At2g36145 – Expressed protein, Arabidopsis thaliana [AT2G36145]

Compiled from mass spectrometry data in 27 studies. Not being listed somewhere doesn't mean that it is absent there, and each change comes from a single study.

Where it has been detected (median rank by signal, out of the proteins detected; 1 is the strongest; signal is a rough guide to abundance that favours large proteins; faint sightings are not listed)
  shoot: rank 710 of 6000 (3 studies, 650 to 2000)
  seedling: rank 1600 of 5200 (8 studies, middle half 1200 to 1800)
  leaf: rank 1300 of 2600 (10 studies, middle half 1100 to 1400)
  whole plant: rank 2000 of 4800 (4 studies, 700 to 3400)
  seed: rank 3100 of 7800 (1 study)

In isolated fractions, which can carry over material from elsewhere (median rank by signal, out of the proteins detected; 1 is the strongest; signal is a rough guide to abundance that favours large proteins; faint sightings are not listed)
  shoot, thylakoids: rank 300 of 2600 (1 study)
  leaf, thylakoid membranes: rank 590 of 2000 (1 study)

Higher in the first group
  8 h high light vs normal light — leaves of 5-week-old Arabidopsis thaliana Col-0 plants — 2.2-fold (n=4)
  48 h white light vs 0 h (etiolated) — whole seedlings of Arabidopsis thaliana Col-0 grown 3 days in the dark — 1.9-fold (n=3)
  72 h white light vs 0 h (etiolated) — whole seedlings of Arabidopsis thaliana Col-0 grown 3 days in the dark — 2.2-fold (n=3)
  96 h white light vs 0 h (etiolated) — whole seedlings of Arabidopsis thaliana Col-0 grown 3 days in the dark — 2.2-fold (n=3)

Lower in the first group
  gun1-101 clpc1 double mutant (20 days) vs wild type (11 days) — seedlings of Arabidopsis thaliana Col-0 — 2.3-fold (n=3)
  var1-1 mutant vs wild type, under cold stress at 12 °C — whole Arabidopsis thaliana plants — 3.4-fold (n=3)
  carbon starvation vs control with carbon — Arabidopsis thaliana Col-0 plants — 1.7-fold (n=4)
  nitrogen starvation vs control with nitrogen — Arabidopsis thaliana Col-0 plants — 1.8-fold (n=4)
  carbon starvation vs control with carbon, in atg5 knockout — Arabidopsis thaliana plants — 3.2-fold (n=4)
  nitrogen starvation vs control with nitrogen, in atg5 knockout — Arabidopsis thaliana plants — 2.2-fold (n=4); this study has 3 more such comparisons

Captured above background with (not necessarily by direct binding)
  ACINUSΔRSB-TurboID vs TurboID-YFP control — streptavidin pull-downs from 10-day-old Arabidopsis thaliana seedlings — quantified only in ACINUS ΔRSB-TurboID (n=3)